# APEX2 proximity labelling of HspB2–HspB3 aggregates versus nuclear APEX2 in human HEK293T cells (1 to 195 of 391)

HspB2 and HspB3 are small heat shock proteins that normally pair in a fixed 3:1 ratio. In HEK293T cells, co-expressing them in equal amounts makes large aggregates in both the cytoplasm and the nucleus. APEX2, an engineered peroxidase, was fused to HspB2. When biotin-phenol and hydrogen peroxide are added, it biotinylates proteins within about 20 nanometres, and these are captured on streptavidin beads. The comparison is against free APEX2 targeted to the nucleus by a nuclear localisation signal.

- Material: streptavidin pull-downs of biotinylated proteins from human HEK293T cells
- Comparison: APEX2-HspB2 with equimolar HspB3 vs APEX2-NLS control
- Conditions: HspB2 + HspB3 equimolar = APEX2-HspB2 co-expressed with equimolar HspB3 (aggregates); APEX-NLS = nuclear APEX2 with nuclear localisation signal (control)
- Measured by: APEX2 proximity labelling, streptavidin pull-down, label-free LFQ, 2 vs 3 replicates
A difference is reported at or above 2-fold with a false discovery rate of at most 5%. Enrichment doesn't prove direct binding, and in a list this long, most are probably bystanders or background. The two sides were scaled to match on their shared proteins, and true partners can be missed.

Of 1594 proteins tested, 391 were enriched.

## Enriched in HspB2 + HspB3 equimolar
SQSTM1 (Sequestosome-1): 29x, 2/2 agree; PCNT (Pericentrin): 20x, 2/2 agree; HSPB1 (Heat shock protein beta-1): 13x, 2/2 agree; MLF2 (Myeloid leukemia factor 2): 8.3x, 2/2 agree; SPAG9 (C-Jun-amino-terminal kinase-interacting protein 4): 8x, 2/2 agree; G3BP2 (Ras GTPase-activating protein-binding protein 2): 7.6x, 2/2 agree; ATG3 (Ubiquitin-like-conjugating enzyme ATG3): 7.2x, 2/2 agree; NAP1L1 (Nucleosome assembly protein 1-like 1): 7.1x, 2/2 agree; BAG3 (BAG family molecular chaperone regulator 3): 7.1x, 2/2 agree; BCL2L13 (Bcl-2-like protein 13): 6.9x, 2/2 agree; CEP43 (Centrosomal protein 43): 6.6x, 2/2 agree; HAUS7 (HAUS augmin-like complex subunit 7): 6.4x, 2/2 agree; EIF3A (Eukaryotic translation initiation factor 3 subunit A): 6.1x, 2/2 agree.
G3BP1 (Ras GTPase-activating protein-binding protein 1): 6.1x, 2/2 agree; HOOK3 (Protein Hook homolog 3): 6.1x, 2/2 agree; FNBP1L (Formin-binding protein 1-like): 6x, 2/2 agree; SYAP1 (Synapse-associated protein 1): 5.8x, 2/2 agree; EIF3J (Eukaryotic translation initiation factor 3 subunit J): 5.7x, 2/2 agree; DNAJB6 (DnaJ homolog subfamily B member 6): 5.5x, 2/2 agree; GIGYF2 (GRB10-interacting GYF protein 2): 5.4x, 2/2 agree; SH3GLB2 (Endophilin-B2): 5.4x, 2/2 agree; LZTFL1 (Leucine zipper transcription factor-like protein 1): 5.2x, 2/2 agree; KLC4 (Kinesin light chain 4): 5.2x, 2/2 agree; WNK1 (Serine/threonine-protein kinase WNK1): 5.1x, 2/2 agree; CCDC43 (Coiled-coil domain-containing protein 43): 5.1x, 2/2 agree; EPS15 (Epidermal growth factor receptor substrate 15): 5.1x, 2/2 agree.
MRTFB (Myocardin-related transcription factor B): 4.9x, 2/2 agree; HMMR (Hyaluronan mediated motility receptor): 4.9x, 2/2 agree; NAP1L4 (Nucleosome assembly protein 1-like 4): 4.9x, 2/2 agree; LARP4B (La-related protein 4B): 4.8x, 2/2 agree; CACYBP (Calcyclin-binding protein): 4.8x, 2/2 agree; PPP6R1 (Serine/threonine-protein phosphatase 6 regulatory subunit 1): 4.8x, 2/2 agree; KRT8 (Keratin, type II cytoskeletal 8): 4.7x, 2/2 agree; TPT1 (Translationally-controlled tumor protein): 4.7x, 2/2 agree; ATXN2 (Ataxin-2): 4.7x, 2/2 agree; NCAPH (Condensin complex subunit 2): 4.5x, 2/2 agree; TXLNA (Alpha-taxilin): 4.4x, 2/2 agree; DNAJC2 (DnaJ homolog subfamily C member 2): 4.2x, 2/2 agree; RABEP1 (Rab GTPase-binding effector protein 1): 4.1x, 2/2 agree.
AKT1S1 (Proline-rich AKT1 substrate 1): 4.1x, 2/2 agree; GLO1 (Lactoylglutathione lyase): 4.1x, 2/2 agree; YTHDF2 (YTH domain-containing family protein 2): 4x, 2/2 agree; WASH6P (WAS protein family homolog 6): 4x, 2/2 agree; MAP1B (Microtubule-associated protein 1B): 4x, 2/2 agree; SH3GL1 (Endophilin-A2): 3.9x, 2/2 agree; CRK (Adapter molecule crk): 3.9x, 2/2 agree; AKAP13 (A-kinase anchor protein 13): 3.9x, 2/2 agree; AIMP1 (Aminoacyl tRNA synthase complex-interacting multifunctional protein 1): 3.9x, 2/2 agree; CLINT1 (Clathrin interactor 1 isoform 2): 3.9x, 2/2 agree; CNN3 (Calponin-3): 3.9x, 2/2 agree; EIF5 (Eukaryotic translation initiation factor 5): 3.8x, 2/2 agree; ZNRD2 (Protein ZNRD2): 3.8x, 2/2 agree.
ENTR1 (Endosome-associated-trafficking regulator 1): 3.8x, 2/2 agree; LIMD1 (LIM domain-containing protein 1): 3.8x, 2/2 agree; PBDC1 (Protein PBDC1): 3.8x, 2/2 agree; SYNJ2BP (Synaptojanin-2-binding protein): 3.8x, 2/2 agree; CDV3 (Protein CDV3 homolog): 3.8x, 2/2 agree; EPS15L1 (Epidermal growth factor receptor substrate 15-like 1): 3.8x, 2/2 agree; UBE2C (Ubiquitin-conjugating enzyme E2 C): 3.8x, 2/2 agree; WDR44 (WD repeat-containing protein 44): 3.7x, 2/2 agree; ABI2 (Abl interactor 2): 3.7x, 2/2 agree; EEF1D (Elongation factor 1-delta): 3.7x, 2/2 agree; PEX5 (Peroxisomal targeting signal 1 receptor): 3.7x, 2/2 agree; DENR (Density-regulated protein): 3.7x, 2/2 agree; UCHL3 (Ubiquitin carboxyl-terminal hydrolase isozyme L3): 3.6x, 2/2 agree.
TFG (Protein TFG): 3.6x, 2/2 agree; CEP85 (Centrosomal protein of 85 kDa): 3.6x, 2/2 agree; TACC3 (Transforming acidic coiled-coil-containing protein 3): 3.6x, 2/2 agree; MYH9 (Myosin-9): 3.6x, 2/2 agree; MAP1A (Microtubule-associated protein 1A): 3.6x, 2/2 agree; SEC31A (Protein transport protein Sec31A): 3.6x, 2/2 agree; CDR2L (Cerebellar degeneration-related protein 2-like): 3.5x, 2/2 agree; YBX3 (Y-box-binding protein 3): 3.5x, 2/2 agree; PTGES3 (Prostaglandin E synthase 3): 3.5x, 2/2 agree; DCTN2 (Dynactin subunit 2): 3.5x, 2/2 agree; PAIP1 (Polyadenylate-binding protein-interacting protein 1): 3.5x, 2/2 agree; VIM (Vimentin): 3.5x, 2/2 agree; ENAH (Protein enabled homolog): 3.5x, 2/2 agree.
ERC1 (ELKS/Rab6-interacting/CAST family member 1): 3.5x, 2/2 agree; TNRC6B (Trinucleotide repeat-containing gene 6B protein): 3.4x, 2/2 agree; YWHAB (14-3-3 protein beta/alpha): 3.4x, 2/2 agree; POLR2M (DNA-directed RNA polymerase II subunit GRINL1A): 3.4x, 2/2 agree; DOHH (Deoxyhypusine hydroxylase): 3.4x, 2/2 agree; RPLP2 (Large ribosomal subunit protein P2): 3.4x, 2/2 agree; UCHL1 (Ubiquitin carboxyl-terminal hydrolase isozyme L1): 3.4x, 2/2 agree; STAM2 (Signal transducing adapter molecule 2): 3.4x, 2/2 agree; AGFG1 (Arf-GAP domain and FG repeat-containing protein 1): 3.4x, 2/2 agree; PYM1 (Partner of Y14 and mago): 3.4x, 2/2 agree; B4E2K2 (cDNA FLJ55665, highly similar to A-kinase anchor protein 2): 3.3x, 2/2 agree; PABPC1 (Polyadenylate-binding protein 1): 3.3x, 2/2 agree; MCRIP1 (Mapk-regulated corepressor-interacting protein 1): 3.3x, 2/2 agree.
EIF3L (Eukaryotic translation initiation factor 3 subunit L): 3.3x, 2/2 agree; GMFB (Glia maturation factor beta): 3.3x, 2/2 agree; EIF3G (Eukaryotic translation initiation factor 3 subunit G): 3.3x, 2/2 agree; RPAP3 (RNA polymerase II-associated protein 3): 3.3x, 2/2 agree; PUM1 (Pumilio homolog 1): 3.3x, 2/2 agree; ST13/ST13P5 (Hsc70-interacting protein): 3.3x, 2/2 agree; ACBD5 (Acyl-CoA-binding domain-containing protein 5): 3.3x, 2/2 agree; EPN1 (Epsin-1): 3.2x, 2/2 agree; NSFL1C (NSFL1 cofactor): 3.2x, 2/2 agree; NTMT1 (N-terminal Xaa-Pro-Lys N-methyltransferase 1): 3.2x, 2/2 agree; ZYX (Zyxin): 3.2x, 2/2 agree; MAPT (Microtubule-associated protein): 3.2x, 2/2 agree; ABI1 (Abl interactor 1): 3.2x, 2/2 agree.
STAM (Signal transducing adapter molecule 1): 3.2x, 2/2 agree; PPP1R12B (Protein phosphatase 1 regulatory subunit 12B): 3.2x, 2/2 agree; CCDC6 (Coiled-coil domain-containing protein 6): 3.2x, 2/2 agree; HUWE1 (E3 ubiquitin-protein ligase HUWE1): 3.2x, 2/2 agree; NEFL (Neurofilament light polypeptide): 3.1x, 2/2 agree; YTHDF3 (YTH domain-containing family protein 3): 3.1x, 2/2 agree; PHPT1 (14 kDa phosphohistidine phosphatase): 3.1x, 2/2 agree; JPT1 (Jupiter microtubule associated homolog 1): 3.1x, 2/2 agree; YBX1 (Y-box-binding protein 1): 3.1x, 2/2 agree; UFC1 (Ubiquitin-fold modifier-conjugating enzyme 1): 3.1x, 2/2 agree; IGBP1 (Immunoglobulin-binding protein 1): 3.1x, 2/2 agree; KNSTRN (Small kinetochore-associated protein): 3.1x, 2/2 agree; AVEN (Cell death regulator Aven): 3.1x, 2/2 agree.
EIF4H (Eukaryotic translation initiation factor 4H): 3.1x, 2/2 agree; SNX1 (Sorting nexin-1): 3.1x, 2/2 agree; PPID (Peptidyl-prolyl cis-trans isomerase D): 3.1x, 2/2 agree; UBE2N/UBE2NL (Ubiquitin-conjugating enzyme E2 N): 3x, 2/2 agree; VTI1A (Vesicle transport through interaction with t-SNAREs homolog 1A): 3x, 2/2 agree; MAGEB2 (Melanoma-associated antigen B2): 3x, 2/2 agree; CIAPIN1 (Anamorsin): 3x, 2/2 agree; CLNS1A (Methylosome subunit pICln): 3x, 2/2 agree; MTDH (Protein LYRIC): 3x, 2/2 agree; BLOC1S3 (Biogenesis of lysosome-related organelles complex 1 subunit 3): 2.9x, 2/2 agree; YWHAQ (14-3-3 protein theta): 2.9x, 2/2 agree; ZFYVE16 (Zinc finger FYVE domain-containing protein 16): 2.9x, 2/2 agree; EIF4B (Eukaryotic translation initiation factor 4B): 2.9x, 2/2 agree.
TTC1 (Tetratricopeptide repeat protein 1): 2.9x, 2/2 agree; KTN1 (Kinectin): 2.9x, 2/2 agree; NUDC (Nuclear migration protein nudC): 2.9x, 2/2 agree; DDRGK1 (DDRGK domain-containing protein 1): 2.9x, 2/2 agree; KIAA1191 (Putative monooxygenase p33MONOX): 2.9x, 2/2 agree; VBP1 (Prefoldin subunit 3): 2.9x, 2/2 agree; MAPRE1 (Microtubule-associated protein RP/EB family member 1): 2.9x, 2/2 agree; SNX3 (Sorting nexin-3): 2.9x, 2/2 agree; ZC3H15 (Zinc finger CCCH domain-containing protein 15): 2.9x, 2/2 agree; HNRNPH3 (Heterogeneous nuclear ribonucleoprotein H3): 2.9x, 2/2 agree; RANBP1 (Ran-specific GTPase-activating protein): 2.8x, 2/2 agree; TXLNG (Gamma-taxilin): 2.8x, 2/2 agree; STUB1 (E3 ubiquitin-protein ligase CHIP): 2.8x, 2/2 agree.
FKBP3 (Peptidyl-prolyl cis-trans isomerase FKBP3): 2.8x, 2/2 agree; YWHAZ (14-3-3 protein zeta/delta): 2.8x, 2/2 agree; PNPO (Pyridoxine-5'-phosphate oxidase): 2.8x, 2/2 agree; USP10 (Ubiquitin carboxyl-terminal hydrolase 10): 2.8x, 2/2 agree; CDKN2A (Cyclin-dependent kinase inhibitor 2A): 2.8x, 2/2 agree; MYL12A/MYL12B/MYL9 (Myosin regulatory light chain 12A): 2.8x, 2/2 agree; C1orf50 (Uncharacterized protein C1orf50): 2.8x, 2/2 agree; TNIP1 (TNFAIP3-interacting protein 1): 2.8x, 2/2 agree; HGS (Hepatocyte growth factor-regulated tyrosine kinase substrate): 2.8x, 2/2 agree; FKBP1A (Peptidyl-prolyl cis-trans isomerase FKBP1A): 2.8x, 2/2 agree; UBFD1 (Ubiquitin domain-containing protein UBFD1): 2.8x, 2/2 agree; PIH1D1 (PIH1 domain-containing protein 1): 2.8x, 2/2 agree; CEP350 (Centrosome-associated protein 350): 2.8x, 2/2 agree.
RBM38/RBM24 (RNA-binding protein 38): 2.8x, 2/2 agree; NENF (Neudesin): 2.7x, 2/2 agree; SPART (Spartin): 2.7x, 2/2 agree; PABPC4 (Polyadenylate-binding protein 4): 2.7x, 2/2 agree; TMOD3 (Tropomodulin-3): 2.7x, 2/2 agree; MACF1 (Microtubule-actin cross-linking factor 1, isoforms 1/2/3/4/5): 2.7x, 2/2 agree; DBNL (Drebrin-like protein): 2.7x, 2/2 agree; DRIP4 (Programmed cell death 6-interacting protein): 2.7x, 2/2 agree; DKFZp686J1372 (Epididymis luminal protein 189): 2.7x, 2/2 agree.

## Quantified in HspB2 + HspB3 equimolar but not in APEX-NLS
AMOTL2 (Angiomotin-like protein 2): 2/2 replicates; HAUS8 (HAUS augmin-like complex subunit 8): 2/2 replicates; WNK2 (Serine/threonine-protein kinase WNK2): 2/2 replicates; RWDD1 (RWD domain-containing protein 1): 2/2 replicates; HOOK1 (Protein Hook homolog 1): 2/2 replicates; TSC22D1 (TSC22 domain family protein 1): 2/2 replicates; OTUD6B (Deubiquitinase OTUD6B): 2/2 replicates; DCP1A (mRNA-decapping enzyme 1A): 2/2 replicates; MAGED1 (Melanoma-associated antigen D1): 2/2 replicates; CALCOCO1 (Calcium-binding and coiled-coil domain-containing protein 1): 2/2 replicates; DNAJC21 (DnaJ homolog subfamily C member 21): 2/2 replicates; STX16 (Syntaxin-16): 2/2 replicates; MCRIP2 (MAPK regulated corepressor interacting protein 2): 2/2 replicates; TRIP10 (Cdc42-interacting protein 4): 2/2 replicates; HAUS1 (HAUS augmin-like complex subunit 1): 2/2 replicates.
EIF4E (Eukaryotic translation initiation factor 4E): 2/2 replicates; TAB2 (TGF-beta-activated kinase 1 and MAP3K7-binding protein 2): 2/2 replicates; KIZ (Centrosomal protein kizuna): 2/2 replicates; CCDC186 (Coiled-coil domain-containing protein 186): 2/2 replicates; TAB1 (TGF-beta-activated kinase 1 and MAP3K7-binding protein 1): 2/2 replicates; LGALS7 (Galectin-7): 2/2 replicates; KIF11 (Kinesin-like protein KIF11): 2/2 replicates; COX6A1 (Cytochrome c oxidase subunit 6A1, mitochondrial): 2/2 replicates; FAM114A2 (Protein FAM114A2): 2/2 replicates; BLOC1S2 (Biogenesis of lysosome-related organelles complex 1 subunit 2): 2/2 replicates; COA4 (Cytochrome c oxidase assembly factor 4 homolog, mitochondrial): 2/2 replicates; RSU1 (Ras suppressor protein 1): 2/2 replicates; ARPIN (Arpin): 2/2 replicates; WASHC2C (WASH complex subunit 2C): 2/2 replicates; AK1 (Adenylate kinase isoenzyme 1): 2/2 replicates.

Proteins near the aggregates include the chaperones HSPB1, BAG3 and DNAJB6, the autophagy receptors SQSTM1 (p62) and CALCOCO1, and the autophagy enzyme ATG3, together with the stress-granule proteins G3BP1 and G3BP2. Centrosomal proteins such as pericentrin, PCM1 and HAUS augmin subunits also rank high, which fits aggregates gathering around the centrosome. The control enzyme is confined to the nucleus while the aggregates also form in the cytoplasm, so part of the apparent enrichment of cytoplasmic proteins reflects where labelling happens rather than specific binding.